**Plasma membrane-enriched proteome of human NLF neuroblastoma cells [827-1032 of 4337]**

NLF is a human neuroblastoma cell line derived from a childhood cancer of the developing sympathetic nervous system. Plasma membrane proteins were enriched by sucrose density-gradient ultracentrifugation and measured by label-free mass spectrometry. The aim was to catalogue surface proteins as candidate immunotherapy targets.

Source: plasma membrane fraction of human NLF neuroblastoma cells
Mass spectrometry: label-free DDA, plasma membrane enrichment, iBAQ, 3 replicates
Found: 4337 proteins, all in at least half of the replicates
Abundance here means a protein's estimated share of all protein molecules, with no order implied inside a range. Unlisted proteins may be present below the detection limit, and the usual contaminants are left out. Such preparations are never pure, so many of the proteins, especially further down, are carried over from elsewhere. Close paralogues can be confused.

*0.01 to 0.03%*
ADGRL2 (Adhesion G protein-coupled receptor L2)
AGK (Acylglycerol kinase, mitochondrial)
AGPAT1 (1-acyl-sn-glycerol-3-phosphate acyltransferase alpha)
AGTRAP (Type-1 angiotensin II receptor-associated protein)
ALDH3A2 (Aldehyde dehydrogenase family 3 member A2)
ALDOC (Fructose-bisphosphate aldolase C)
APEX1 (DNA repair nuclease/redox regulator APEX1)
APH1A (Gamma-secretase subunit APH-1A)
ARF4 (ADP-ribosylation factor 4)
ARF5 (ADP-ribosylation factor 5)
ARL15 (ADP-ribosylation factor-like protein 15)
ASPH (Aspartyl/asparaginyl beta-hydroxylase)
ATP6AP1 (V-type proton ATPase subunit S1)
ATP6V1D (V-type proton ATPase subunit D)
BET1L (BET1-like protein)
BNIP1 (Vesicle transport protein SEC20)
C19orf25 (UPF0449 protein C19orf25)
CADM1 (Cell adhesion molecule 1)
CADM4 (Cell adhesion molecule 4)
CALD1 (Caldesmon)
CAP1 (Adenylyl cyclase-associated protein 1)
CCNY (Cyclin-Y)
CD58 (Lymphocyte function-associated antigen 3)
CDC42SE1 (CDC42 small effector protein 1)
CDK5 (Cyclin-dependent kinase 5)
CEP44 (Centrosomal protein of 44 kDa)
CHID1 (Chitinase domain-containing protein 1)
CHMP1A (Charged multivesicular body protein 1a)
CHMP4B (Charged multivesicular body protein 4b)
CHST14 (Carbohydrate sulfotransferase 14)
CISD1 (CDGSH iron-sulfur domain-containing protein 1)
CLINT1 (Clathrin interactor 1)
CLN3 (Battenin)
CNPY2 (Protein canopy homolog 2)
CNPY3 (Protein canopy homolog 3)
COL18A1 (Collagen alpha-1(XVIII) chain)
COPE (Coatomer subunit epsilon)
COPZ1 (Coatomer subunit zeta-1)
CORO1B (Coronin-1B)
CORO1C (Coronin-1C)
CPNE3 (Copine-3)
CSNK1G3 (Casein kinase I isoform gamma-3)
CSNK2A1/CSNK2A3 (Casein kinase II subunit alpha)
CSNK2B (Casein kinase II subunit beta)
CTNNA2 (Catenin alpha-2)
CYC1 (Cytochrome c1, heme protein, mitochondrial)
DDAH1 (N(G),N(G)-dimethylarginine dimethylaminohydrolase 1)
DDAH2 (Putative hydrolase DDAH2)
DDX21 (Nucleolar RNA helicase 2)
DDX39B (Spliceosome RNA helicase DDX39B)
DDX3X (ATP-dependent RNA helicase DDX3X)
DNAJC13 (DnaJ homolog subfamily C member 13)
DYNC1H1 (Cytoplasmic dynein 1 heavy chain 1)
DYNC1I2 (Cytoplasmic dynein 1 intermediate chain 2)
DYNLT1 (Dynein light chain Tctex-type 1)
EFNA5 (Ephrin-A5)
EFTUD2 (116 kDa U5 small nuclear ribonucleoprotein component)
EIF2S3/EIF2S3B (Eukaryotic translation initiation factor 2 subunit 3)
EIF6 (Eukaryotic translation initiation factor 6)
ELAVL1 (ELAV-like protein 1)
ELMOD2 (ELMO domain-containing protein 2)
EPHB4 (Ephrin type-B receptor 4)
ERGIC2 (Endoplasmic reticulum-Golgi intermediate compartment protein 2)
FABP5 (Fatty acid-binding protein 5)
FAM162A (Protein FAM162A)
FAM20B (Glycosaminoglycan xylosylkinase)
FARSB (Phenylalanine--tRNA ligase beta subunit)
FEN1 (Flap endonuclease 1)
FERMT2 (Fermitin family homolog 2)
FKBP4 (Peptidyl-prolyl cis-trans isomerase FKBP4)
FKBP9 (Peptidyl-prolyl cis-trans isomerase FKBP9)
G6PD (Glucose-6-phosphate 1-dehydrogenase)
GABARAP/GABARAPL1 (Gamma-aminobutyric acid receptor-associated protein)
GABARAPL2 (Gamma-aminobutyric acid receptor-associated protein-like 2)
GET3 (ATPase GET3)
GIPC1 (PDZ domain-containing protein GIPC1)
GJA1 (Gap junction alpha-1 protein)
GLB1 (Beta-galactosidase)
GLO1 (Lactoylglutathione lyase)
GNG7 (Guanine nucleotide-binding protein G(I)/G(S)/G(O) subunit gamma-7)
GNS (N-acetylglucosamine-6-sulfatase)
GOLGA7 (Golgin subfamily A member 7)
GPI (Glucose-6-phosphate isomerase)
H1-10 (Histone H1.10)
HACD2 (Very-long-chain (3R)-3-hydroxyacyl-CoA dehydratase 2)
HADHA (Trifunctional enzyme subunit alpha, mitochondrial)
HEXA (Beta-hexosaminidase subunit alpha)
HSPA1B/HSPA1A (Heat shock 70 kDa protein 1B)
HSPH1 (Heat shock protein 105 kDa)
IGF2R (Cation-independent mannose-6-phosphate receptor)
IGLON5 (IgLON family member 5)
IQGAP1 (Ras GTPase-activating-like protein IQGAP1)
IST1 (IST1 homolog)
JAM3 (Junctional adhesion molecule C)
KARS1 (Lysine--tRNA ligase)
KCTD12 (BTB/POZ domain-containing protein KCTD12)
KIDINS220 (Kinase D-interacting substrate of 220 kDa)
LANCL1 (Glutathione S-transferase LANCL1)
LBR (Delta(14)-sterol reductase LBR)
LDAH (Lipid droplet-associated hydrolase)
LIN7C (Protein lin-7 homolog C)
LMBRD1 (Lysosomal cobalamin transport escort protein LMBD1)
LMNB2 (Lamin-B2)
LRRC1 (Leucine-rich repeat-containing protein 1)
LSG1 (Large subunit GTPase 1 homolog)
LSM5 (U6 snRNA-associated Sm-like protein LSm5)
MACROH2A1 (Core histone macro-H2A.1)
MAN1A1 (Mannosyl-oligosaccharide 1,2-alpha-mannosidase IA)
MDH2 (Malate dehydrogenase, mitochondrial)
MFF (Mitochondrial fission factor)
MMGT1 (ER membrane protein complex subunit 5)
MPP2 (MAGUK p55 subfamily member 2)
MRC2 (C-type mannose receptor 2)
MRPS23 (Small ribosomal subunit protein mS23)
MTCH1 (Mitochondrial carrier homolog 1)
MTHFD1 (C-1-tetrahydrofolate synthase, cytoplasmic)
NAT14 (Probable N-acetyltransferase 14)
NDUFA11 (NADH dehydrogenase [ubiquinone] 1 alpha subcomplex subunit 11)
NDUFS4 (NADH dehydrogenase [ubiquinone] iron-sulfur protein 4, mitochondrial)
NDUFS6 (NADH dehydrogenase [ubiquinone] iron-sulfur protein 6, mitochondrial)
NDUFS7 (NADH dehydrogenase [ubiquinone] iron-sulfur protein 7, mitochondrial)
NENF (Neudesin)
NFXL1 (NF-X1-type zinc finger protein NFXL1)
NHERF2 (Na(+)/H(+) exchange regulatory cofactor NHE-RF2)
NUDT5 (ADP-sugar pyrophosphatase)
OPA1 (Dynamin-like GTPase OPA1, mitochondrial)
PACC1 (Proton-activated chloride channel)
PAFAH1B2 (Platelet-activating factor acetylhydrolase IB subunit alpha2)
PET100 (Protein PET100 homolog, mitochondrial)
PFDN4 (Prefoldin subunit 4)
PFDN5 (Prefoldin subunit 5)
PFKP (ATP-dependent 6-phosphofructokinase, platelet type)
PFN2 (Profilin-2)
PLBD2 (Putative phospholipase B-like 2)
PLIN3 (Perilipin-3)
PLOD1 (Procollagen-lysine,2-oxoglutarate 5-dioxygenase 1)
PLXNA2 (Plexin-A2)
PPP1CB (Serine/threonine-protein phosphatase PP1-beta catalytic subunit)
PPP1CC (Serine/threonine-protein phosphatase PP1-gamma catalytic subunit)
PREB (Guanine nucleotide-exchange factor SEC12)
PRXL2A (Peroxiredoxin-like 2A)
PSAT1 (Phosphoserine aminotransferase)
PSMA2 (Proteasome subunit alpha type-2)
PSMA6 (Proteasome subunit alpha type-6)
PTP4A2 (Protein tyrosine phosphatase type IVA 2)
PTTG1IP (Pituitary tumor-transforming gene 1 protein-interacting protein)
RAB23 (Ras-related protein Rab-23)
RAB39B (Ras-related protein Rab-39B)
RAB3D (Ras-related protein Rab-3D)
RAP2A (Ras-related protein Rap-2a)
RARS1 (Arginine--tRNA ligase, cytoplasmic)
RCN3 (Reticulocalbin-3)
RHOB (Rho-related GTP-binding protein RhoB)
RNF167 (E3 ubiquitin-protein ligase RNF167)
RNPS1 (RNA-binding protein with serine-rich domain 1)
RRAS2 (Ras-related protein R-Ras2)
RUVBL2 (RuvB-like 2)
SCAMP4 (Secretory carrier-associated membrane protein 4)
SDHB (Succinate dehydrogenase [ubiquinone] iron-sulfur subunit, mitochondrial)
SEPTIN11 (Septin-11)
SF3B5 (Splicing factor 3B subunit 5)
SKP1 (S-phase kinase-associated protein 1)
SLC39A11 (Zinc transporter ZIP11)
SLC44A2 (Choline transporter-like protein 2)
SLC4A7 (Sodium bicarbonate cotransporter 3)
SNAPIN (SNARE-associated protein Snapin)
SNRPC (U1 small nuclear ribonucleoprotein C)
SNRPD2 (Small nuclear ribonucleoprotein Sm D2)
SNTB2 (Beta-2-syntrophin)
SNU13 (NHP2-like protein 1)
SRC (Proto-oncogene tyrosine-protein kinase Src)
SRSF2 (Serine/arginine-rich splicing factor 2)
SRSF7 (Serine/arginine-rich splicing factor 7)
STT3B (Dolichyl-diphosphooligosaccharide--protein glycosyltransferase subunit STT3B)
SVIP (Small VCP/p97-interacting protein)
SYNJ2BP (Synaptojanin-2-binding protein)
SYT1 (Synaptotagmin-1)
TARS1 (Threonine--tRNA ligase 1, cytoplasmic)
TBCA (Tubulin-specific chaperone A)
TIMM8A (Mitochondrial import inner membrane translocase subunit Tim8 A)
TMED1 (Transmembrane emp24 domain-containing protein 1)
TMED3 (Transmembrane emp24 domain-containing protein 3)
TMEM106B (Transmembrane protein 106B)
TMEM184C (Transmembrane protein 184C)
TMEM41B (Transmembrane protein 41B)
TMEM87A (Transmembrane protein 87A)
TMEM9 (Proton-transporting V-type ATPase complex assembly regulator TMEM9)
TMUB1 (Transmembrane and ubiquitin-like domain-containing protein 1)
TMX3 (Protein disulfide-isomerase TMX3)
TNFRSF10B (Tumor necrosis factor receptor superfamily member 10B)
TOMM7 (Mitochondrial import receptor subunit TOM7 homolog)
TSPAN14 (Tetraspanin-14)
TUBA1A (Tubulin alpha-1A chain)
TUBB3 (Tubulin beta-3 chain)
TUFM (Elongation factor Tu, mitochondrial)
UBA1 (Ubiquitin-like modifier-activating enzyme 1)
UBE2G2 (Ubiquitin-conjugating enzyme E2 G2)
UBE2M (NEDD8-conjugating enzyme Ubc12)
UFM1 (Ubiquitin-fold modifier 1)
UQCR10 (Cytochrome b-c1 complex subunit 9)
VBP1 (Prefoldin subunit 3)
VPS28 (Vacuolar protein sorting-associated protein 28 homolog)
VTA1 (Vacuolar protein sorting-associated protein VTA1 homolog)
VTI1A (Vesicle transport through interaction with t-SNAREs homolog 1A)
WDFY1 (WD repeat and FYVE domain-containing protein 1)
YIPF4 (Protein YIPF4)